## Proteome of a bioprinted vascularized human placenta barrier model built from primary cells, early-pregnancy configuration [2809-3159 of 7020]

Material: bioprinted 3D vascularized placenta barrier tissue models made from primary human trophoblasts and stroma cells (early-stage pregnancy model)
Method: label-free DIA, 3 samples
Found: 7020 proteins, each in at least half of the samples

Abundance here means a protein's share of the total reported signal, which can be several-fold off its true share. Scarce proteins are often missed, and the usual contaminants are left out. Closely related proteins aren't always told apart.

PREB (Guanine nucleotide-exchange factor SEC12): 28 ppm; NAV1 (Neuron navigator 1): 28 ppm; KPNA6 (Importin subunit alpha-7): 28 ppm; AAMP (Angio-associated migratory cell protein): 28 ppm; PLPP3 (Phospholipid phosphatase 3): 28 ppm; DUSP9 (Dual specificity protein phosphatase 9): 28 ppm; MGAT3 (Beta-1,4-mannosyl-glycoprotein 4-beta-N-acetylglucosaminyltransferase): 27 ppm; PSMG1 (Proteasome assembly chaperone 1): 27 ppm; ANXA9 (Annexin A9): 27 ppm; RRAGA (Ras-related GTP-binding protein A): 27 ppm; NEK7 (Serine/threonine-protein kinase Nek7): 27 ppm; SPATA20 (Spermatogenesis-associated protein 20): 27 ppm; IL6ST (Interleukin-6 receptor subunit beta): 27 ppm; ARHGEF12 (Rho guanine nucleotide exchange factor 12): 27 ppm; PDHX (Pyruvate dehydrogenase protein X component, mitochondrial): 27 ppm; SDC1 (Syndecan-1): 27 ppm; OSTF1 (Osteoclast-stimulating factor 1): 27 ppm; TMOD3 (Tropomodulin-3): 27 ppm.
RRM2 (Ribonucleoside-diphosphate reductase subunit M2): 27 ppm; CNPY3 (Protein canopy homolog 3): 27 ppm; MOCS2 (Molybdopterin synthase catalytic subunit): 27 ppm; PPP2CA (Serine/threonine-protein phosphatase 2A catalytic subunit alpha isoform): 27 ppm; CYLD (Ubiquitin carboxyl-terminal hydrolase CYLD): 27 ppm; SEPHS1 (Selenide, water dikinase 1): 27 ppm; SCPEP1 (Retinoid-inducible serine carboxypeptidase): 27 ppm; YIF1A (Protein YIF1A): 27 ppm; SNU13 (NHP2-like protein 1): 27 ppm; CDC42BPA (Serine/threonine-protein kinase MRCK alpha): 27 ppm; SLC39A7 (Zinc transporter SLC39A7): 27 ppm; TRAPPC8 (Trafficking protein particle complex subunit 8): 27 ppm; GIMAP1 (GTPase IMAP family member 1): 27 ppm; PPIC (Peptidyl-prolyl cis-trans isomerase C): 27 ppm; PUM3 (Pumilio homolog 3): 27 ppm; CD248 (Endosialin): 27 ppm; CAB39L (Calcium-binding protein 39-like): 27 ppm; CCT6B (T-complex protein 1 subunit zeta-2): 27 ppm.
LAMTOR3 (Ragulator complex protein LAMTOR3): 27 ppm; QSOX2 (Sulfhydryl oxidase 2): 27 ppm; RAP2B (Ras-related protein Rap-2b): 27 ppm; UBXN6 (UBX domain-containing protein 6): 27 ppm; MRPL37 (Large ribosomal subunit protein mL37): 27 ppm; ANLN (Anillin): 27 ppm; RPS6KA4 (Ribosomal protein S6 kinase alpha-4): 27 ppm; ST3GAL4 (CMP-N-acetylneuraminate-beta-galactosamide-alpha-2,3-sialyltransferase 4): 27 ppm; TFCP2 (Alpha-globin transcription factor CP2): 27 ppm; PATL1 (Protein PAT1 homolog 1): 27 ppm; MRPS23 (Small ribosomal subunit protein mS23): 27 ppm; STMN1 (Stathmin): 27 ppm; OSGEP (tRNA N6-adenosine threonylcarbamoyltransferase): 27 ppm; CIAPIN1 (Anamorsin): 27 ppm; SLC38A1 (Sodium-coupled neutral amino acid symporter 1): 27 ppm; WDR43 (WD repeat-containing protein 43): 26 ppm; STK38 (Serine/threonine-protein kinase 38): 26 ppm; ASAP1 (Arf-GAP with SH3 domain, ANK repeat and PH domain-containing protein 1): 26 ppm.
WIPI2 (WD repeat domain phosphoinositide-interacting protein 2): 26 ppm; PLTP (Phospholipid transfer protein): 26 ppm; MRPL1 (Large ribosomal subunit protein uL1m): 26 ppm; ABCB6 (ATP-binding cassette sub-family B member 6): 26 ppm; SPATS2L (SPATS2-like protein): 26 ppm; BNIP1 (Vesicle transport protein SEC20): 26 ppm; SNRPA (U1 small nuclear ribonucleoprotein A): 26 ppm; PHKG2 (Phosphorylase b kinase gamma catalytic chain, liver/testis isoform): 26 ppm; DECR2 (Peroxisomal 2,4-dienoyl-CoA reductase [(3E)-enoyl-CoA-producing]): 26 ppm; DAAM1 (Disheveled-associated activator of morphogenesis 1): 26 ppm; STAT2 (Signal transducer and activator of transcription 2): 26 ppm; SORBS3 (Vinexin): 26 ppm; HNRNPAB (Heterogeneous nuclear ribonucleoprotein A/B): 26 ppm; SYNJ2BP (Synaptojanin-2-binding protein): 26 ppm; SUMF2 (Inactive C-alpha-formylglycine-generating enzyme 2): 26 ppm; TRA2A (Transformer-2 protein homolog alpha): 26 ppm; THOC2 (THO complex subunit 2): 26 ppm; SAMD9 (Sterile alpha motif domain-containing protein 9): 26 ppm.
LRRFIP1 (Leucine-rich repeat flightless-interacting protein 1): 26 ppm; EFEMP2 (EGF-containing fibulin-like extracellular matrix protein 2): 26 ppm; TBCC (Tubulin-specific chaperone C): 26 ppm; WNT5A (Protein Wnt-5a): 26 ppm; RTF1 (RNA polymerase-associated protein RTF1 homolog): 26 ppm; ARL8A (ADP-ribosylation factor-like protein 8A): 26 ppm; MEMO1 (Protein MEMO1): 26 ppm; REPS1 (RalBP1-associated Eps domain-containing protein 1): 26 ppm; YIPF5 (Protein YIPF5): 26 ppm; LTBP1 (Latent-transforming growth factor beta-binding protein 1): 26 ppm; RBM26 (RNA-binding protein 26): 26 ppm; HTRA1 (Serine protease HTRA1): 26 ppm; PLA2G4A (Cytosolic phospholipase A2): 26 ppm; OPHN1 (Oligophrenin-1): 26 ppm; GLRX (Glutaredoxin-1): 26 ppm; BDH2 (Dehydrogenase/reductase SDR family member 6): 26 ppm; ATXN2L (Ataxin-2-like protein): 26 ppm; SMG8 (Nonsense-mediated mRNA decay factor SMG8): 26 ppm.
ARMC10 (Armadillo repeat-containing protein 10): 26 ppm; PTPRA (Receptor-type tyrosine-protein phosphatase alpha): 26 ppm; SAG (S-arrestin): 26 ppm; CAP2 (Adenylyl cyclase-associated protein 2): 26 ppm; RAB11A (Ras-related protein Rab-11A): 26 ppm; PSMD10 (26S proteasome non-ATPase regulatory subunit 10): 26 ppm; PGGT1B (Geranylgeranyl transferase type-1 subunit beta): 26 ppm; BCR (Breakpoint cluster region protein): 26 ppm; IFI35 (Interferon-induced 35 kDa protein): 26 ppm; REEP3 (Receptor expression-enhancing protein 3): 26 ppm; CLCC1 (Chloride channel CLIC-like protein 1): 26 ppm; NDUFA12 (NADH dehydrogenase [ubiquinone] 1 alpha subcomplex subunit 12): 26 ppm; CHMP7 (Charged multivesicular body protein 7): 26 ppm; LAD1 (Ladinin-1): 26 ppm; MFN1 (Mitofusin-1): 26 ppm; UBTF (Nucleolar transcription factor 1): 26 ppm; SRP19 (Signal recognition particle 19 kDa protein): 26 ppm; NDUFB11 (NADH dehydrogenase [ubiquinone] 1 beta subcomplex subunit 11, mitochondrial): 25 ppm.
SH3KBP1 (SH3 domain-containing kinase-binding protein 1): 25 ppm; NACC1 (Nucleus accumbens-associated protein 1): 25 ppm; BABAM2 (BRISC and BRCA1-A complex member 2): 25 ppm; RFT1 (Man(5)GlcNAc(2)-PP-dolichol translocation protein RFT1): 25 ppm; ACY1 (Aminoacylase-1): 25 ppm; GDA (Guanine deaminase): 25 ppm; FNTB (Protein farnesyltransferase subunit beta): 25 ppm; SPG11 (Spatacsin): 25 ppm; NMD3 (60S ribosomal export protein NMD3): 25 ppm; TBC1D2 (TBC1 domain family member 2A): 25 ppm; TUBB2B (Tubulin beta-2B chain): 25 ppm; SHOC2 (Leucine-rich repeat protein SHOC-2): 25 ppm; IFT56 (Intraflagellar transport protein 56): 25 ppm; PPIG (Peptidyl-prolyl cis-trans isomerase G): 25 ppm; TMX4 (Thioredoxin-related transmembrane protein 4): 25 ppm; MRPL19 (Large ribosomal subunit protein bL19m): 25 ppm; PEG10 (Retrotransposon-derived protein PEG10): 25 ppm; CHST14 (Carbohydrate sulfotransferase 14): 25 ppm.
NELFB (Negative elongation factor B): 25 ppm; LAMC2 (Laminin subunit gamma-2): 25 ppm; CSNK1G1 (Casein kinase I isoform gamma-1): 25 ppm, detected in 2 of 3; CEPT1 (Choline/ethanolaminephosphotransferase 1): 25 ppm; VPS28 (Vacuolar protein sorting-associated protein 28 homolog): 25 ppm; DDB2 (DNA damage-binding protein 2): 25 ppm; ATP5PF (ATP synthase peripheral stalk subunit F6, mitochondrial): 25 ppm; METTL16 (RNA N(6)-adenosine-methyltransferase METTL16): 25 ppm; TNFAIP3 (Tumor necrosis factor alpha-induced protein 3): 25 ppm; GCC2 (GRIP and coiled-coil domain-containing protein 2): 25 ppm; DNMT1 (DNA (cytosine-5)-methyltransferase 1): 25 ppm; SNRNP40 (U5 small nuclear ribonucleoprotein 40 kDa protein): 25 ppm; PKP3 (Plakophilin-3): 25 ppm; THOC3 (THO complex subunit 3): 25 ppm; PGPEP1 (Pyroglutamyl-peptidase 1): 25 ppm; LYAR (Cell growth-regulating nucleolar protein): 25 ppm; PRP4K (Serine/threonine-protein kinase PRP4 homolog): 25 ppm; SRPK2 (SRSF protein kinase 2): 25 ppm.
RPS6KA5 (Ribosomal protein S6 kinase alpha-5): 25 ppm; TBC1D24 (TBC1 domain family member 24): 25 ppm; RAB6D (Ras-related protein Rab-6D): 25 ppm; PHF6 (PHD finger protein 6): 25 ppm; OSBPL10 (Oxysterol-binding protein-related protein 10): 25 ppm; HABP2 (Factor VII-activating protease): 25 ppm; SMG1 (Serine/threonine-protein kinase SMG1): 25 ppm; XXYLT1 (Xyloside xylosyltransferase 1): 25 ppm; GK (Glycerol kinase): 25 ppm; INTS1 (Integrator complex subunit 1): 25 ppm; MST1 (Hepatocyte growth factor-like protein): 25 ppm; VPS52 (Vacuolar protein sorting-associated protein 52 homolog): 25 ppm; AGTRAP (Type-1 angiotensin II receptor-associated protein): 25 ppm; IGFBP3 (Insulin-like growth factor-binding protein 3): 25 ppm; EHBP1L1 (EH domain-binding protein 1-like protein 1): 25 ppm; DCTN3 (Dynactin subunit 3): 25 ppm; RNF40 (E3 ubiquitin-protein ligase BRE1B): 25 ppm; TPD52 (Tumor protein D52): 25 ppm.
RAB8A (Ras-related protein Rab-8A): 25 ppm; KIF13A (Kinesin-like protein KIF13A): 25 ppm; EIF4H (Eukaryotic translation initiation factor 4H): 24 ppm; GNB4 (Guanine nucleotide-binding protein subunit beta-4): 24 ppm; GPR107 (Protein GPR107): 24 ppm; MTM1 (Myotubularin): 24 ppm; PDLIM2 (PDZ and LIM domain protein 2): 24 ppm; FBXL18 (F-box/LRR-repeat protein 18): 24 ppm; NELFCD (Negative elongation factor C/D): 24 ppm; ELAC2 (Zinc phosphodiesterase ELAC protein 2): 24 ppm; ANK3 (Ankyrin-3): 24 ppm; PRUNE2 (Protein prune homolog 2): 24 ppm; DCK (Deoxycytidine kinase): 24 ppm; TRAPPC5 (Trafficking protein particle complex subunit 5): 24 ppm; RANBP1 (Ran-specific GTPase-activating protein): 24 ppm; NF1 (Neurofibromin): 24 ppm; NAV2 (Neuron navigator 2): 24 ppm; ERLIN1 (Erlin-1): 24 ppm.
ABI1 (Abl interactor 1): 24 ppm; ELMO3 (Engulfment and cell motility protein 3): 24 ppm; STRIP1 (Striatin-interacting protein 1): 24 ppm; IFT25 (Intraflagellar transport protein 25 homolog): 24 ppm; RUFY2 (RUN and FYVE domain-containing protein 2): 24 ppm; EXOSC8 (Exosome complex component RRP43): 24 ppm; AGPAT1 (1-acyl-sn-glycerol-3-phosphate acyltransferase alpha): 24 ppm; ELOVL1 (Very long chain fatty acid elongase 1): 24 ppm; COLEC12 (Collectin-12): 24 ppm; LDAH (Lipid droplet-associated hydrolase): 24 ppm; PTPRE (Receptor-type tyrosine-protein phosphatase epsilon): 24 ppm; DDX60 (Probable ATP-dependent RNA helicase DDX60): 24 ppm; MB21D2 (Nucleotidyltransferase MB21D2): 24 ppm; CRIP2 (Cysteine-rich protein 2): 24 ppm; RRP1 (Ribosomal RNA processing protein 1 homolog A): 24 ppm; USP16 (Ubiquitin carboxyl-terminal hydrolase 16): 24 ppm; TRIM47 (E3 ubiquitin-protein ligase TRIM47): 24 ppm; CDC23 (Cell division cycle protein 23 homolog): 24 ppm.
XAB2 (Pre-mRNA-splicing factor SYF1): 24 ppm; CAVIN3 (Caveolae-associated protein 3): 24 ppm; SRSF4 (Serine/arginine-rich splicing factor 4): 24 ppm; IQGAP3 (Ras GTPase-activating-like protein IQGAP3): 24 ppm; EBP (3-beta-hydroxysteroid-Delta(8),Delta(7)-isomerase): 24 ppm; SH2D4A (SH2 domain-containing protein 4A): 24 ppm; NUP133 (Nuclear pore complex protein Nup133): 24 ppm; PPOX (Protoporphyrinogen oxidase): 24 ppm; STAU1 (Double-stranded RNA-binding protein Staufen homolog 1): 24 ppm; INTS3 (Integrator complex subunit 3): 24 ppm; FUBP1 (Far upstream element-binding protein 1): 24 ppm; RANBP3 (Ran-binding protein 3): 24 ppm; CARHSP1 (Calcium-regulated heat-stable protein 1): 24 ppm; DIABLO (Diablo IAP-binding mitochondrial protein): 24 ppm; RHOB (Rho-related GTP-binding protein RhoB): 24 ppm; CCDC25 (Coiled-coil domain-containing protein 25): 24 ppm; PRRC2C (Protein PRRC2C): 24 ppm; TBC1D22A (TBC1 domain family member 22A): 24 ppm.
VRK1 (Serine/threonine-protein kinase VRK1): 24 ppm; NOMO2 (BOS complex subunit NOMO2): 24 ppm; LLGL1 (Lethal(2) giant larvae protein homolog 1): 24 ppm; AARSD1 (Alanyl-tRNA editing protein Aarsd1): 24 ppm; S100A4 (Protein S100-A4): 24 ppm; ARMC1 (Armadillo repeat-containing protein 1): 24 ppm; POLR2H (DNA-directed RNA polymerases I, II, and III subunit RPABC3): 24 ppm; LGMN (Legumain): 24 ppm; FLAD1 (FAD synthase): 24 ppm; DNAJC2 (DnaJ homolog subfamily C member 2): 24 ppm; BTN2A1 (Butyrophilin subfamily 2 member A1): 24 ppm; SURF6 (Surfeit locus protein 6): 24 ppm, detected in 2 of 3; CTDP1 (RNA polymerase II subunit A C-terminal domain phosphatase): 23 ppm; MYLK (Myosin light chain kinase, smooth muscle): 23 ppm; PPP1R3G (Protein phosphatase 1 regulatory subunit 3G): 23 ppm; GPD1L (Glycerol-3-phosphate dehydrogenase 1-like protein): 23 ppm; SYNJ2 (Synaptojanin-2): 23 ppm; RBBP9 (Serine hydrolase RBBP9): 23 ppm.
MAN2B2 (Epididymis-specific alpha-mannosidase): 23 ppm; PLSCR3 (Phospholipid scramblase 3): 23 ppm; PLCL2 (Inactive phospholipase C-like protein 2): 23 ppm; SRSF2 (Serine/arginine-rich splicing factor 2): 23 ppm; ATG4B (Cysteine protease ATG4B): 23 ppm; NUP88 (Nuclear pore complex protein Nup88): 23 ppm; MRPS5 (Small ribosomal subunit protein uS5m): 23 ppm; CHMP4B (Charged multivesicular body protein 4b): 23 ppm; VNN1 (Pantetheinase): 23 ppm; COL4A1 (Collagen alpha-1(IV) chain): 23 ppm; STAM2 (Signal transducing adapter molecule 2): 23 ppm; SNX7 (Sorting nexin-7): 23 ppm; DBI (Acyl-CoA-binding protein): 23 ppm; DDX20 (Probable ATP-dependent RNA helicase DDX20): 23 ppm; SCFD2 (Sec1 family domain-containing protein 2): 23 ppm; ERBIN (Erbin): 23 ppm; MOB2 (MOB kinase activator 2): 23 ppm; TMCO1 (Calcium load-activated calcium channel): 23 ppm.
SELENOO (Protein adenylyltransferase SelO, mitochondrial): 23 ppm; AVL9 (Late secretory pathway protein AVL9 homolog): 23 ppm; HDAC1 (Histone deacetylase 1): 23 ppm; SLC4A7 (Sodium bicarbonate cotransporter 3): 23 ppm; TMUB1 (Transmembrane and ubiquitin-like domain-containing protein 1): 23 ppm; EFHD1 (EF-hand domain-containing protein D1): 23 ppm; RAP1GAP (Rap1 GTPase-activating protein 1): 23 ppm; ARPP19 (cAMP-regulated phosphoprotein 19): 23 ppm; AHCYL2 (Adenosylhomocysteinase 3): 23 ppm; MCMBP (Mini-chromosome maintenance complex-binding protein): 23 ppm; SELENOT (Thioredoxin reductase-like selenoprotein T): 23 ppm; OBSL1 (Obscurin-like protein 1): 23 ppm; RABGAP1L (Rab GTPase-activating protein 1-like): 23 ppm; MRPL12 (Large ribosomal subunit protein bL12m): 23 ppm; ITPRIP (Inositol 1,4,5-trisphosphate receptor-interacting protein): 23 ppm; PABPN1 (Polyadenylate-binding protein 2): 23 ppm; KSR1 (Kinase suppressor of Ras 1): 23 ppm; BTAF1 (TATA-binding protein-associated factor 172): 23 ppm.
SPRYD7 (SPRY domain-containing protein 7): 23 ppm; GTF2F2 (General transcription factor IIF subunit 2): 23 ppm; OTUD4 (OTU domain-containing protein 4): 23 ppm; FUBP3 (Far upstream element-binding protein 3): 23 ppm; WDR82 (WD repeat-containing protein 82): 23 ppm; RABGGTB (Geranylgeranyl transferase type-2 subunit beta): 23 ppm; STAMBP (STAM-binding protein): 23 ppm; WDR36 (WD repeat-containing protein 36): 23 ppm; IKBKB (Inhibitor of nuclear factor kappa-B kinase subunit beta): 23 ppm; KPNA1 (Importin subunit alpha-5): 23 ppm; GRIPAP1 (GRIP1-associated protein 1): 23 ppm; UTP20 (Small subunit processome component 20 homolog): 23 ppm; NUP160 (Nuclear pore complex protein Nup160): 23 ppm; DDX50 (ATP-dependent RNA helicase DDX50): 23 ppm; UPF2 (Regulator of nonsense transcripts 2): 23 ppm; SPG21 (Maspardin): 23 ppm; OXA1L (Mitochondrial inner membrane protein OXA1L): 23 ppm; SLC25A22 (Mitochondrial glutamate carrier 1): 23 ppm.
WIPI1 (WD repeat domain phosphoinositide-interacting protein 1): 23 ppm; CMIP (C-Maf-inducing protein): 23 ppm; TXNIP (Thioredoxin-interacting protein): 23 ppm; COX5A (Cytochrome c oxidase subunit 5A, mitochondrial): 23 ppm; MLKL (Mixed lineage kinase domain-like protein): 23 ppm; TMEM70 (Transmembrane protein 70, mitochondrial): 22 ppm; TMEM41A (Transmembrane protein 41A): 22 ppm; PUS1 (Pseudouridylate synthase 1 homolog): 22 ppm; NMNAT1 (Nicotinamide/nicotinic acid mononucleotide adenylyltransferase 1): 22 ppm; SDF2L1 (Stromal cell-derived factor 2-like protein 1): 22 ppm; LPAR1 (Lysophosphatidic acid receptor 1): 22 ppm; DCUN1D1 (DCN1-like protein 1): 22 ppm; PDCL3 (Phosducin-like protein 3): 22 ppm; INPP1 (Inositol polyphosphate 1-phosphatase): 22 ppm; SNRPF (Small nuclear ribonucleoprotein F): 22 ppm; YIF1B (Protein YIF1B): 22 ppm; DHX8 (ATP-dependent RNA helicase DHX8): 22 ppm; CYFIP2 (Cytoplasmic FMR1-interacting protein 2): 22 ppm.
SLC29A1 (Equilibrative nucleoside transporter 1): 22 ppm; TOR4A (Torsin-4A): 22 ppm; PSIP1 (PC4 and SFRS1-interacting protein): 22 ppm; ISOC2 (Isochorismatase domain-containing protein 2): 22 ppm; CELF1 (CUGBP Elav-like family member 1): 22 ppm; MIPEP (Mitochondrial intermediate peptidase): 22 ppm; FUNDC2 (FUN14 domain-containing protein 2): 22 ppm; DHTKD1 (2-oxoadipate dehydrogenase complex component E1): 22 ppm; RPS6KA1 (Ribosomal protein S6 kinase alpha-1): 22 ppm; MYO5C (Unconventional myosin-Vc): 22 ppm; TEX264 (Testis-expressed protein 264): 22 ppm; NDUFA6 (NADH dehydrogenase [ubiquinone] 1 alpha subcomplex subunit 6): 22 ppm; NFS1 (Cysteine desulfurase): 22 ppm; BPGM (Bisphosphoglycerate mutase): 22 ppm; RPS27L (Ribosomal protein eS27-like): 22 ppm; ABCB8 (Mitochondrial potassium channel ATP-binding subunit): 22 ppm; UBE2I (SUMO-conjugating enzyme UBC9): 22 ppm; ZC3H7B (Zinc finger CCCH domain-containing protein 7B): 22 ppm.
MRPL20 (Large ribosomal subunit protein bL20m): 22 ppm; PARP9 (Protein mono-ADP-ribosyltransferase PARP9): 22 ppm; PCOLCE (Procollagen C-endopeptidase enhancer 1): 22 ppm; CDK17 (Cyclin-dependent kinase 17): 22 ppm; RABGEF1 (Rab5 GDP/GTP exchange factor): 22 ppm; LRSAM1 (E3 ubiquitin-protein ligase LRSAM1): 22 ppm; SRSF10 (Serine/arginine-rich splicing factor 10): 22 ppm; COPS8 (COP9 signalosome complex subunit 8): 22 ppm; LARS2 (Leucine--tRNA ligase, mitochondrial): 22 ppm; ITPR2 (Inositol 1,4,5-trisphosphate-gated calcium channel ITPR2): 22 ppm; SLC25A4 (ADP/ATP translocase 1): 22 ppm; PWP2 (Periodic tryptophan protein 2 homolog): 22 ppm; WDR5 (WD repeat-containing protein 5): 21 ppm; GOLT1B (Vesicle transport protein GOT1B): 21 ppm; TRIM32 (E3 ubiquitin-protein ligase TRIM32): 21 ppm; PPWD1 (Peptidylprolyl isomerase domain and WD repeat-containing protein 1): 21 ppm; EPG5 (Ectopic P granules protein 5 homolog): 21 ppm; TRAPPC1 (Trafficking protein particle complex subunit 1): 21 ppm.
NDUFB4 (NADH dehydrogenase [ubiquinone] 1 beta subcomplex subunit 4): 21 ppm; NEXN (Nexilin): 21 ppm; LMO7 (LIM domain only protein 7): 21 ppm; SERINC1 (Serine incorporator 1): 21 ppm; TRAPPC9 (Trafficking protein particle complex subunit 9): 21 ppm; SLMAP (Sarcolemmal membrane-associated protein): 21 ppm; GSK3A (Glycogen synthase kinase-3 alpha): 21 ppm; FN3KRP (Ketosamine-3-kinase): 21 ppm; JAM3 (Junctional adhesion molecule C): 21 ppm.